Chromatin lysate proteins of human BLaER1 cells 24 h after estradiol induction of transdifferentiation versus uninduced cells (rows 1–295 of 886)

BLaER1 is a leukemic pre-B-cell line engineered with a CEBPA-estrogen receptor fusion. Beta-estradiol, together with IL-3 and CSF-1, triggers its conversion into macrophage-like cells. Cells 24 h after induction are compared with uninduced cells, both given DMSO vehicle. The material is formaldehyde-crosslinked, sonicated chromatin lysate digested by protein aggregation capture.

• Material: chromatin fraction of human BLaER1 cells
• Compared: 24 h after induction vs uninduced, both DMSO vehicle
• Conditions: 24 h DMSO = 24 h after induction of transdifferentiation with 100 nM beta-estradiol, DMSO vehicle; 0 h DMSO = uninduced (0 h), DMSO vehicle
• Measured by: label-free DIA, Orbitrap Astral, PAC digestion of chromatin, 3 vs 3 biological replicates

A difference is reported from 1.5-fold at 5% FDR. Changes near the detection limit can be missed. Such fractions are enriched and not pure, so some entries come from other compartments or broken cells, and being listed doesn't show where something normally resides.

Of 4448 proteins tested, 459 were higher and 427 lower in “24 h DMSO” than in “0 h DMSO”.

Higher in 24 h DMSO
Protein S100-A8 (S100A8) [P05109]: 40x, 3/3 agree; Leukocyte-associated immunoglobulin-like receptor 1 (LAIR1) [Q6GTX8]: 21x, 3/3 agree; Protein S100-A9 (S100A9) [P06702]: 20x, 3/3 agree; Prosaposin (PSAP) [P07602]: 17x, 3/3 agree; Integrin beta-2 (ITGB2) [P05107]: 15x, 3/3 agree; Cathepsin B (CTSB) [P07858]: 13x, 3/3 agree; Pleckstrin (PLEK) [P08567]: 11x, 3/3 agree; Transcription factor PU.1 (SPI1) [P17947]: 11x, 3/3 agree; RNA-binding protein 38 (RBM38) [Q9H0Z9]: 9.4x, 3/3 agree; Ferritin heavy chain (FTH1) [P02794]: 7.8x, 3/3 agree; Protein-L-histidine N-pros-methyltransferase (METTL9) [Q9H1A3]: 7.7x, 3/3 agree; Cystatin-F (CST7) [O76096]: 7.2x, 3/3 agree; Zyxin (ZYX) [Q15942]: 6.7x, 3/3 agree; Galectin-1 (LGALS1) [P09382]: 6.6x, 3/3 agree; Na(+)/H(+) exchange regulatory cofactor NHE-RF1 (NHERF1) [O14745]: 6.6x, 3/3 agree; Interleukin-17 receptor A (IL17RA) [Q96F46]: 6.4x, 3/3 agree; Phosphoprotein associated with glycosphingolipid-enriched microdomains 1 (PAG1) [Q9NWQ8]: 6.4x, 3/3 agree; Beta-1-syntrophin (SNTB1) [Q13884]: 6.2x, 3/3 agree; Alpha-synuclein (SNCA) [P37840]: 6.2x, 3/3 agree; Serpin B8 (SERPINB8) [P50452]: 6.1x, 3/3 agree; Coactosin-like protein (COTL1) [Q14019]: 5.9x, 3/3 agree; Superoxide dismutase [Mn], mitochondrial (SOD2) [P04179]: 5.9x, 3/3 agree; Programmed cell death protein 4 (PDCD4) [Q53EL6]: 5.9x, 3/3 agree; BTB/POZ domain-containing protein KCTD12 (KCTD12) [Q96CX2]: 5.4x, 3/3 agree; Solute carrier family 2, facilitated glucose transporter member 3 (SLC2A3/SLC2A14) [P11169]: 5.2x, 3/3 agree.
Long-chain-fatty-acid--CoA ligase 1 (ACSL1) [P33121]: 5.2x, 3/3 agree; Pro-interleukin-16 (IL16) [Q14005]: 5.2x, 3/3 agree; Stromal interaction molecule 1 (STIM1) [Q13586]: 4.9x, 2/2 agree; Voltage-gated hydrogen channel 1 (HVCN1) [Q96D96]: 4.7x, 3/3 agree; Protein S100-A13 (S100A13) [Q99584]: 4.5x, 3/3 agree; Formin-like protein 1 (FMNL1) [O95466]: 4.5x, 3/3 agree; Cathepsin D (CTSD) [P07339]: 4.2x, 3/3 agree; Adenylyl cyclase-associated protein 2 (CAP2) [P40123]: 4.2x, 3/3 agree; Protein HEXIM1 (HEXIM1) [O94992]: 4.2x, 3/3 agree; Heparanase (HPSE) [Q9Y251]: 4.2x, 3/3 agree; Lymphocyte cytosolic protein 2 (LCP2) [Q13094]: 4.1x, 3/3 agree; Thymosin beta-4 (TMSB4X) [P62328]: 4.1x, 3/3 agree; Protein S100-A11 (S100A11) [P31949]: 4x, 3/3 agree; Amyloid beta A4 precursor protein-binding family B member 1-interacting protein (APBB1IP) [Q7Z5R6]: 4x, 3/3 agree; Syntenin-1 (SDCBP) [O00560]: 3.9x, 3/3 agree; Plastin-2 (LCP1) [P13796]: 3.8x, 3/3 agree; Annexin A2 (ANXA2) [P07355]: 3.8x, 3/3 agree; CYFIP-related Rac1 interactor A (CYRIA) [Q9H0Q0]: 3.7x, 3/3 agree; Protein EVI2B (EVI2B) [P34910]: 3.7x, 3/3 agree; Protein kinase C delta type (PRKCD) [Q05655]: 3.6x, 3/3 agree; MAP kinase-activating death domain protein (MADD) [Q8WXG6]: 3.6x, 3/3 agree; Integral membrane protein 2B (ITM2B) [Q9Y287]: 3.6x, 3/3 agree; Pleckstrin homology domain-containing family O member 2 (PLEKHO2) [Q8TD55]: 3.6x, 3/3 agree; Protein sprouty homolog 4 (SPRY4) [Q9C004]: 3.5x, 3/3 agree; Heme-binding protein 1 (HEBP1) [Q9NRV9]: 3.5x, 3/3 agree.
Beta-hexosaminidase subunit beta (HEXB) [P07686]: 3.4x, 3/3 agree; R3H and coiled-coil domain-containing protein 1 (R3HCC1) [Q9Y3T6]: 3.4x, 3/3 agree; Probable E3 ubiquitin-protein ligase IRF2BPL (IRF2BPL) [Q9H1B7]: 3.4x, 3/3 agree; Diphosphoinositol polyphosphate phosphohydrolase 1 (NUDT3) [O95989]: 3.3x, 3/3 agree; Disintegrin and metalloproteinase domain-containing protein 17 (ADAM17) [P78536]: 3.3x, 3/3 agree; Ras-related protein Rab-13 (RAB13) [P51153]: 3.3x, 3/3 agree; DnaJ homolog subfamily C member 5 (DNAJC5) [Q9H3Z4]: 3.3x, 2/2 agree; Histone chaperone ASF1B (ASF1B) [Q9NVP2]: 3.2x, 3/3 agree; Protein numb homolog (NUMB) [P49757]: 3.2x, 3/3 agree; Alpha-1,3-mannosyl-glycoprotein 2-beta-N-acetylglucosaminyltransferase (MGAT1) [P26572]: 3.2x, 3/3 agree; Acyl-CoA-binding protein (DBI) [P07108]: 3.2x, 3/3 agree; Cytohesin-1 (CYTH1) [Q15438]: 3.2x, 3/3 agree; Glutaredoxin-1 (GLRX) [P35754]: 3.2x, 3/3 agree; Tumor protein D54 (TPD52L2) [O43399]: 3.2x, 3/3 agree; Persulfide dioxygenase ETHE1, mitochondrial (ETHE1) [O95571]: 3.1x, 3/3 agree; TBC1 domain family member 10B (TBC1D10B) [Q4KMP7]: 3.1x, 3/3 agree; Xaa-Pro aminopeptidase 3 (XPNPEP3) [Q9NQH7]: 3.1x, 3/3 agree; EF-hand domain-containing protein D2 (EFHD2) [Q96C19]: 3.1x, 3/3 agree; Protein Niban 2 (NIBAN2) [Q96TA1]: 3.1x, 3/3 agree; Paralemmin-1 (PALM) [O75781]: 3.1x, 3/3 agree; Beta-arrestin-2 (ARRB2) [P32121]: 3.1x, 3/3 agree; SH3 and PX domain-containing protein 2B (SH3PXD2B) [A1X283]: 3x, 3/3 agree; Protein C-ets-1 (ETS1) [P14921]: 3x, 2/2 agree; Ferritin light chain (FTL) [P02792]: 3x, 3/3 agree; Serine/threonine-protein phosphatase CPPED1 (CPPED1) [Q9BRF8]: 3x, 3/3 agree.
Dual specificity protein phosphatase 3 (DUSP3) [P51452]: 2.9x, 3/3 agree; SH3 domain-binding glutamic acid-rich-like protein 3 (SH3BGRL3) [Q9H299]: 2.9x, 3/3 agree; Protein XRP2 (RP2) [O75695]: 2.9x, 3/3 agree; E3 SUMO-protein ligase CBX4 (CBX4) [O00257]: 2.9x, 3/3 agree; Protein FAM107B (FAM107B) [Q9H098]: 2.9x, 3/3 agree; NFU1 iron-sulfur cluster scaffold homolog, mitochondrial (NFU1) [Q9UMS0]: 2.8x, 3/3 agree; Receptor-type tyrosine-protein phosphatase epsilon (PTPRE) [P23469]: 2.8x, 3/3 agree; Apoptosis-associated speck-like protein containing a CARD (PYCARD) [Q9ULZ3]: 2.8x, 3/3 agree; Serine/threonine-protein phosphatase 2A 56 kDa regulatory subunit alpha isoform (PPP2R5A) [Q15172]: 2.8x, 3/3 agree; Hippocalcin-like protein 1 (HPCAL1) [P37235]: 2.8x, 3/3 agree; Phosphoinositide 3-kinase adapter protein 1 (PIK3AP1) [Q6ZUJ8]: 2.7x, 3/3 agree; Muscleblind-like protein 3 (MBNL3) [Q9NUK0]: 2.7x, 2/2 agree; Tripeptidyl-peptidase 1 (TPP1) [O14773]: 2.7x, 3/3 agree; LIM and SH3 domain protein 1 (LASP1) [Q14847]: 2.7x, 3/3 agree; Nuclear ubiquitous casein and cyclin-dependent kinase substrate 1 (NUCKS1) [Q9H1E3]: 2.7x, 3/3 agree; Phosphoglycerate mutase 1 (PGAM1) [P18669]: 2.7x, 3/3 agree; Tax1-binding protein 3 (TAX1BP3) [O14907]: 2.7x, 3/3 agree; Beta-2-microglobulin (B2M) [P61769]: 2.6x, 2/2 agree; CD44 antigen (CD44) [P16070]: 2.6x, 3/3 agree; Reticulon-4 (RTN4) [Q9NQC3]: 2.6x, 3/3 agree; UAP56-interacting factor (FYTTD1) [Q96QD9]: 2.6x, 3/3 agree; Plectin (PLEC) [Q15149]: 2.6x, 3/3 agree; Quinone oxidoreductase-like protein 1 (CRYZL1) [O95825]: 2.6x, 2/2 agree; Steroid receptor RNA activator 1 (SRA1) [Q9HD15]: 2.6x, 3/3 agree; Calcineurin B homologous protein 1 (CHP1) [Q99653]: 2.6x, 3/3 agree.
Insulin-like growth factor 1 receptor (IGF1R) [P08069]: 2.6x, 3/3 agree; Cation-dependent mannose-6-phosphate receptor (M6PR) [P20645]: 2.6x, 3/3 agree; CapZ-interacting protein (RCSD1) [Q6JBY9]: 2.6x, 3/3 agree; Solute carrier family 12 member 6 (SLC12A6) [Q9UHW9]: 2.6x, 3/3 agree; Synaptic vesicle membrane protein VAT-1 homolog (VAT1) [Q99536]: 2.6x, 3/3 agree; Mothers against decapentaplegic homolog 3 (SMAD3) [P84022]: 2.6x, 3/3 agree; Eukaryotic translation initiation factor 4E-binding protein 1 (EIF4EBP1) [Q13541]: 2.5x, 3/3 agree; Immunity-related GTPase family Q protein (IRGQ) [Q8WZA9]: 2.5x, 3/3 agree; Pyridoxal kinase (PDXK) [O00764]: 2.5x, 3/3 agree; Transcription factor ETV6 (ETV6) [P41212]: 2.5x, 3/3 agree; A-kinase anchor protein 13 (AKAP13) [Q12802]: 2.5x, 3/3 agree; Protein S100-A4 (S100A4) [P26447]: 2.5x, 3/3 agree; Osteoclast-stimulating factor 1 (OSTF1) [Q92882]: 2.5x, 3/3 agree; NADH dehydrogenase [ubiquinone] 1 beta subcomplex subunit 9 (NDUFB9) [Q9Y6M9]: 2.4x, 3/3 agree; Opioid growth factor receptor-like protein 1 (OGFRL1) [Q5TC84]: 2.4x, 3/3 agree; SH3 domain-containing kinase-binding protein 1 (SH3KBP1) [Q96B97]: 2.4x, 3/3 agree; Filamin-A (FLNA) [P21333]: 2.4x, 3/3 agree; Nuclear distribution protein nudE homolog 1 (NDE1) [Q9NXR1]: 2.4x, 3/3 agree; ADP-sugar pyrophosphatase (NUDT5) [Q9UKK9]: 2.4x, 3/3 agree; Perilipin-2 (PLIN2) [Q99541]: 2.4x, 3/3 agree; Ras-related protein Rab-27A (RAB27A) [P51159]: 2.4x, 3/3 agree; Plastin-1 (PLS1) [Q14651]: 2.4x, 2/2 agree; Cystatin-B (CSTB) [P04080]: 2.4x, 3/3 agree; D-dopachrome decarboxylase (DDT) [P30046]: 2.4x, 3/3 agree; Adhesion G protein-coupled receptor E5 (ADGRE5) [P48960]: 2.4x, 3/3 agree.
2-aminoethanethiol dioxygenase (ADO) [Q96SZ5]: 2.4x, 3/3 agree; Huntingtin-interacting protein 1 (HIP1) [O00291]: 2.3x, 3/3 agree; Calpastatin (CAST) [P20810]: 2.3x, 3/3 agree; Histone-lysine N-methyltransferase SETD7 (SETD7) [Q8WTS6]: 2.3x, 3/3 agree; Cytochrome c oxidase subunit 6B1 (COX6B1) [P14854]: 2.3x, 3/3 agree; Integrin beta-1 (ITGB1) [P05556]: 2.3x, 3/3 agree; Adipose-secreted signaling protein (ADISSP) [Q9GZN8]: 2.3x, 3/3 agree; Glycogenin-1 (GYG1) [P46976]: 2.3x, 3/3 agree; Lysosomal protective protein (CTSA) [P10619]: 2.3x, 3/3 agree.

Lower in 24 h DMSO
Tyrosine-protein kinase Blk (BLK) [P51451]: 7.2x, 3/3 agree; Immunoglobulin lambda-like polypeptide 1 (IGLL1) [P15814]: 6.7x, 2/2 agree; DNA nucleotidylexotransferase (DNTT) [P04053]: 6x, 3/3 agree; Cell death regulator Aven (AVEN) [Q9NQS1]: 5.3x, 2/2 agree; Transcription factor COE1 (EBF1) [Q9UH73]: 5.1x, 3/3 agree; GPI-anchor transamidase component PIGS (PIGS) [Q96S52]: 4.8x, 2/2 agree; Gap junction alpha-1 protein (GJA1) [P17302]: 4.2x, 2/2 agree; Breast cancer metastasis-suppressor 1 (BRMS1) [Q9HCU9]: 4x, 2/2 agree; Lymphoid enhancer-binding factor 1 (LEF1) [Q9UJU2]: 4x, 3/3 agree.
Folylpolyglutamate synthase, mitochondrial (FPGS) [Q05932]: 3.8x, 3/3 agree; Transcription factor E2-alpha (TCF3) [P15923]: 3.6x, 3/3 agree; Mitochondrial intermediate peptidase (MIPEP) [Q99797]: 3.5x, 2/2 agree; U3 small nucleolar RNA-associated protein 14 homolog A (UTP14A) [Q9BVJ6]: 3.4x, 3/3 agree; CCAAT/enhancer-binding protein alpha (CEBPA) [P49715]: 3.4x, 3/3 agree; H/ACA ribonucleoprotein complex subunit 3 (NOP10) [Q9NPE3]: 3.3x, 3/3 agree; Equilibrative nucleobase transporter 1 (SLC43A3) [Q8NBI5]: 3.3x, 3/3 agree; Periodic tryptophan protein 2 homolog (PWP2) [Q15269]: 3.3x, 2/2 agree; RNA 3'-terminal phosphate cyclase-like protein (RCL1) [Q9Y2P8]: 3.3x, 3/3 agree.
Surfeit locus protein 4 (SURF4) [O15260]: 3.2x, 3/3 agree; Integrator complex subunit 2 (INTS2) [Q9H0H0]: 3.1x, 3/3 agree; Nucleoporin NUP188 (NUP188) [Q5SRE5]: 3.1x, 3/3 agree; Estrogen receptor (ESR1) [P03372]: 3.1x, 3/3 agree; Ribosome biogenesis protein NSA2 homolog (NSA2) [O95478]: 3x, 3/3 agree; Ribosome biogenesis protein SLX9 homolog (SLX9) [Q9NSI2]: 3x, 3/3 agree; WD repeat-containing protein 3 (WDR3) [Q9UNX4]: 3x, 3/3 agree; Pre-mRNA-splicing factor 38A (PRPF38A) [Q8NAV1]: 2.9x, 2/2 agree; Stearoyl-CoA desaturase (SCD) [O00767]: 2.9x, 3/3 agree.
Peptide deformylase, mitochondrial (PDF) [Q9HBH1]: 2.9x, 3/3 agree; Septin-1 (SEPTIN1) [Q8WYJ6]: 2.9x, 3/3 agree; ATP-dependent RNA helicase DDX51 (DDX51) [Q8N8A6]: 2.8x, 3/3 agree; Chromobox protein homolog 2 (CBX2) [Q14781]: 2.8x, 3/3 agree; ATPase family AAA domain-containing protein 5 (ATAD5) [Q96QE3]: 2.8x, 2/2 agree; Fas apoptotic inhibitory molecule 1 (FAIM) [Q9NVQ4]: 2.8x, 3/3 agree; WD repeat-containing protein 75 (WDR75) [Q8IWA0]: 2.7x, 2/2 agree; Probable ATP-dependent RNA helicase DHX37 (DHX37) [Q8IY37]: 2.7x, 2/2 agree; Protein kinase C epsilon type (PRKCE) [Q02156]: 2.7x, 3/3 agree.
Ribosomal protein uL30-like (RPL7L1) [Q6DKI1]: 2.7x, 3/3 agree; Inositol 1,4,5-triphosphate receptor associated 2 (IRAG2) [Q12912]: 2.7x, 3/3 agree; Metalloreductase STEAP3 (STEAP3) [Q658P3]: 2.7x, 3/3 agree; Atypical kinase COQ8A, mitochondrial (COQ8A) [Q8NI60]: 2.6x, 2/2 agree; HEAT repeat-containing protein 1 (HEATR1) [Q9H583]: 2.6x, 3/3 agree; Ribosomal biogenesis factor (RBIS) [Q8N0T1]: 2.6x, 3/3 agree; S-phase kinase-associated protein 2 (SKP2) [Q13309]: 2.6x, 3/3 agree; ATP-binding cassette sub-family D member 3 (ABCD3) [P28288]: 2.6x, 3/3 agree; NADH dehydrogenase [ubiquinone] 1 beta subcomplex subunit 5, mitochondrial (NDUFB5) [O43674]: 2.6x, 2/2 agree.
Myocyte-specific enhancer factor 2C (MEF2C) [Q06413]: 2.6x, 3/3 agree; Transducin-like enhancer protein 4 (TLE4) [Q04727]: 2.5x, 3/3 agree; Microtubule cross-linking factor 1 (MTCL1) [Q9Y4B5]: 2.5x, 3/3 agree; U3 small nucleolar RNA-associated protein 18 homolog (UTP18) [Q9Y5J1]: 2.5x, 3/3 agree; Tyrosine-protein phosphatase non-receptor type 6 (PTPN6) [P29350]: 2.5x, 3/3 agree; Tripartite motif-containing protein 26 (TRIM26) [Q12899]: 2.5x, 2/2 agree; U3 small nucleolar RNA-associated protein 4 homolog (UTP4) [Q969X6]: 2.5x, 3/3 agree; Nucleolar complex protein 4 homolog (NOC4L) [Q9BVI4]: 2.5x, 3/3 agree; Large ribosomal subunit protein uL24m (MRPL24) [Q96A35]: 2.5x, 3/3 agree.
B-cell receptor CD22 (CD22) [P20273]: 2.5x, 3/3 agree; Sorbin and SH3 domain-containing protein 1 (SORBS1) [Q9BX66]: 2.5x, 3/3 agree; ATP-dependent RNA helicase DDX54 (DDX54) [Q8TDD1]: 2.4x, 3/3 agree; Programmed cell death protein 2-like (PDCD2L) [Q9BRP1]: 2.4x, 3/3 agree; Interferon regulatory factor 4 (IRF4) [Q15306]: 2.4x, 3/3 agree; Guanine nucleotide exchange factor VAV3 (VAV3) [Q9UKW4]: 2.4x, 3/3 agree; Huntingtin-interacting protein 1-related protein (HIP1R) [O75146]: 2.4x, 3/3 agree; Guanine nucleotide-binding protein-like 3-like protein (GNL3L) [Q9NVN8]: 2.4x, 3/3 agree; Nucleolar protein 11 (NOL11) [Q9H8H0]: 2.4x, 3/3 agree.
Ubiquitin-associated and SH3 domain-containing protein B (UBASH3B) [Q8TF42]: 2.4x, 3/3 agree; Transcriptional regulator ERG (ERG) [P11308]: 2.4x, 3/3 agree; Low density lipoprotein receptor adapter protein 1 (LDLRAP1) [Q5SW96]: 2.4x, 2/2 agree; Polypeptide N-acetylgalactosaminyltransferase 2 (GALNT2) [Q10471]: 2.4x, 3/3 agree; Protein RRP5 homolog (PDCD11) [Q14690]: 2.4x, 3/3 agree; U3 small nucleolar ribonucleoprotein protein IMP3 (IMP3) [Q9NV31]: 2.4x, 3/3 agree; Cytoplasmic FMR1-interacting protein 1 (CYFIP1) [Q7L576]: 2.4x, 3/3 agree; Ribosome production factor 2 homolog (RPF2) [Q9H7B2]: 2.3x, 3/3 agree; HAUS augmin-like complex subunit 3 (HAUS3) [Q68CZ6]: 2.3x, 2/2 agree.
Multifunctional protein CAD (CAD) [P27708]: 2.3x, 3/3 agree; Bystin (BYSL) [Q13895]: 2.3x, 3/3 agree; Ribosome biogenesis protein NOP53 (NOP53) [Q9NZM5]: 2.3x, 3/3 agree; WD repeat-containing protein 36 (WDR36) [Q8NI36]: 2.3x, 3/3 agree; Asparagine synthetase [glutamine-hydrolyzing] (ASNS) [P08243]: 2.3x, 3/3 agree; Nucleolar protein 14 (NOP14) [P78316]: 2.3x, 3/3 agree; Myb-binding protein 1A (MYBBP1A) [Q9BQG0]: 2.3x, 3/3 agree; Aladin (AAAS) [Q9NRG9]: 2.3x, 3/3 agree; Interferon regulatory factor 2-binding protein 1 (IRF2BP1) [Q8IU81]: 2.3x, 3/3 agree.
Delta-1-pyrroline-5-carboxylate synthase (ALDH18A1) [P54886]: 2.3x, 3/3 agree; HLA class II histocompatibility antigen gamma chain (CD74) [P04233]: 2.3x, 3/3 agree; Nucleolar GTP-binding protein 2 (GNL2) [Q13823]: 2.3x, 3/3 agree; Myc proto-oncogene protein (MYC) [P01106]: 2.3x, 2/2 agree; Nuclear pore complex protein Nup205 (NUP205) [Q92621]: 2.3x, 3/3 agree; DNA topoisomerase 2-beta (TOP2B) [Q02880]: 2.3x, 3/3 agree; Zinc finger protein 593 (ZNF593) [O00488]: 2.3x, 3/3 agree; Cyclin-dependent kinase 4 (CDK4) [P11802]: 2.3x, 3/3 agree; DnaJ homolog subfamily A member 1 (DNAJA1) [P31689]: 2.2x, 3/3 agree.
Dystrophin (DMD) [P11532]: 2.2x, 2/2 agree; 7-dehydrocholesterol reductase (DHCR7) [Q9UBM7]: 2.2x, 3/3 agree; Cytoplasmic FMR1-interacting protein 2 (CYFIP2) [Q96F07]: 2.2x, 3/3 agree; Ribosome biogenesis protein BMS1 homolog (BMS1) [Q14692]: 2.2x, 3/3 agree; TraB domain-containing protein (TRABD) [Q9H4I3]: 2.2x, 3/3 agree; Transcription factor AP-4 (TFAP4) [Q01664]: 2.2x, 3/3 agree; Ran-binding protein 10 (RANBP10) [Q6VN20]: 2.2x, 3/3 agree; Probable E3 ubiquitin-protein ligase HERC4 (HERC4) [Q5GLZ8]: 2.2x, 3/3 agree; Serine/threonine-protein kinase mTOR (MTOR) [P42345]: 2.2x, 3/3 agree.
rRNA 2'-O-methyltransferase fibrillarin (FBL) [P22087]: 2.2x, 3/3 agree; Transducin beta-like protein 3 (TBL3) [Q12788]: 2.2x, 2/2 agree; Melanoma-associated antigen D1 (MAGED1) [Q9Y5V3]: 2.2x, 3/3 agree; Ribosome biogenesis regulatory protein homolog (RRS1) [Q15050]: 2.2x, 3/3 agree; Nurim (NRM) [Q8IXM6]: 2.2x, 3/3 agree; Transmembrane protein 11, mitochondrial (TMEM11) [P17152]: 2.2x, 2/2 agree; Chitinase domain-containing protein 1 (CHID1) [Q9BWS9]: 2.2x, 3/3 agree; E3 ubiquitin-protein ligase Hakai (CBLL1) [Q75N03]: 2.2x, 3/3 agree; Dihydropyrimidinase-related protein 4 (DPYSL4) [O14531]: 2.1x, 3/3 agree.
Telomere length regulation protein TEL2 homolog (TELO2) [Q9Y4R8]: 2.1x, 3/3 agree; Zinc finger CCCH-type antiviral protein 1-like (ZC3HAV1L) [Q96H79]: 2.1x, 3/3 agree; Integrator complex subunit 11 (INTS11) [Q5TA45]: 2.1x, 3/3 agree; DDB1- and CUL4-associated factor 13 (DCAF13) [Q9NV06]: 2.1x, 2/2 agree; Transmembrane 9 superfamily member 2 (TM9SF2) [Q99805]: 2.1x, 3/3 agree; Ribosomal biogenesis protein LAS1L (LAS1L) [Q9Y4W2]: 2.1x, 3/3 agree; Calcium/calmodulin-dependent protein kinase type II subunit delta (CAMK2D) [Q13557]: 2.1x, 3/3 agree; Protein THEM6 (THEM6) [Q8WUY1]: 2.1x, 3/3 agree; RNA cytidine acetyltransferase (NAT10) [Q9H0A0]: 2.1x, 3/3 agree.
Ras-related protein Rab-8B (RAB8B) [Q92930]: 2.1x, 3/3 agree; Granzyme A (GZMA) [P12544]: 2.1x, 3/3 agree; Poly(A)-specific ribonuclease PARN (PARN) [O95453]: 2.1x, 3/3 agree; Mitofusin-2 (MFN2) [O95140]: 2.1x, 3/3 agree; Ras-related GTP-binding protein C (RRAGC) [Q9HB90]: 2.1x, 3/3 agree; Phosphoinositide 3-kinase regulatory subunit 4 (PIK3R4) [Q99570]: 2.1x, 3/3 agree; Bifunctional 3'-5' exonuclease/ATP-dependent helicase WRN (WRN) [Q14191]: 2.1x, 3/3 agree; Ribosomal RNA processing protein 1 homolog B (RRP1B) [Q14684]: 2.1x, 3/3 agree; WD repeat-containing protein 43 (WDR43) [Q15061]: 2.1x, 3/3 agree.
Mannosyl-oligosaccharide glucosidase (MOGS) [Q13724]: 2.1x, 3/3 agree; Armadillo repeat-containing protein 6 (ARMC6) [Q6NXE6]: 2.1x, 2/2 agree; GTP-binding protein 4 (GTPBP4) [Q9BZE4]: 2x, 3/3 agree; Testis-expressed protein 10 (TEX10) [Q9NXF1]: 2x, 3/3 agree; Nucleolar protein 58 (NOP58) [Q9Y2X3]: 2x, 3/3 agree; Pre-B-cell leukemia transcription factor 1 (PBX1) [P40424]: 2x, 3/3 agree; Dedicator of cytokinesis protein 7 (DOCK7) [Q96N67]: 2x, 3/3 agree.

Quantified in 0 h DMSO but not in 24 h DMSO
TNF receptor-associated factor 2 (TRAF2) [Q12933]: 3/3 replicates; Protocadherin Fat 1 (FAT1) [Q14517]: 3/3 replicates; Ceroid-lipofuscinosis neuronal protein 6 (CLN6) [Q9NWW5]: 3/3 replicates; Interleukin-7 receptor subunit alpha (IL7R) [P16871]: 3/3 replicates; Cysteine and glycine-rich protein 2 (CSRP2) [Q16527]: 3/3 replicates; ADP-ribosylation factor-like protein 4C (ARL4C) [P56559]: 3/3 replicates; B-cell linker protein (BLNK) [Q8WV28]: 3/3 replicates; Transcriptional activator Myb (MYB) [P10242]: 3/3 replicates.
WD repeat-containing protein 46 (WDR46) [O15213]: 3/3 replicates; Stromal cell-derived factor 2-like protein 1 (SDF2L1) [Q9HCN8]: 3/3 replicates; Ral GTPase-activating protein subunit beta (RALGAPB) [Q86X10]: 3/3 replicates; Twinkle mtDNA helicase (TWNK) [Q96RR1]: 3/3 replicates; Protein Niban 3 (NIBAN3) [Q86XR2]: 3/3 replicates; Nuclear factor of activated T-cells, cytoplasmic 2 (NFATC2) [Q13469]: 3/3 replicates; Rab-like protein 3 (RABL3) [Q5HYI8]: 3/3 replicates; Cytochrome b-245 chaperone 1 (CYBC1) [Q9BQA9]: 3/3 replicates.
Merlin (NF2) [P35240]: 3/3 replicates; Interferon-related developmental regulator 2 (IFRD2) [Q12894]: 3/3 replicates; Volume-regulated anion channel subunit LRRC8A (LRRC8A) [Q8IWT6]: 3/3 replicates; Centromere protein M (CENPM) [Q9NSP4]: 3/3 replicates; Nucleolar protein 10 (NOL10) [Q9BSC4]: 3/3 replicates; Phosphatase and actin regulator 3 (PHACTR3) [Q96KR7]: 3/3 replicates; Protein Aster-A (GRAMD1A) [Q96CP6]: 3/3 replicates; [Pyruvate dehydrogenase (acetyl-transferring)] kinase isozyme 1, mitochondrial (PDK1) [Q15118]: 3/3 replicates.
Ankyrin repeat domain-containing protein 40 (ANKRD40) [Q6AI12]: 3/3 replicates; DNA ligase 4 (LIG4) [P49917]: 3/3 replicates; Zinc finger protein RFP (TRIM27) [P14373]: 3/3 replicates; Putative ATP-dependent RNA helicase DHX57 (DHX57) [Q6P158]: 3/3 replicates.

Myeloid and lysosomal proteins rise, including S100A8, S100A9, ITGB2, cathepsin B, cystatin F and the macrophage transcription factor PU.1 (SPI1). B-lineage proteins fall or go undetected, including BLK, IGLL1, DNTT, EBF1, TCF3, LEF1, BLNK and IL7R, along with many ribosome-biogenesis factors. The falls in estrogen receptor and CEBPA signal probably reflect the CEBPA-estrogen receptor fusion rather than endogenous proteins, and the crude lysate also contains cytoplasmic and membrane proteins.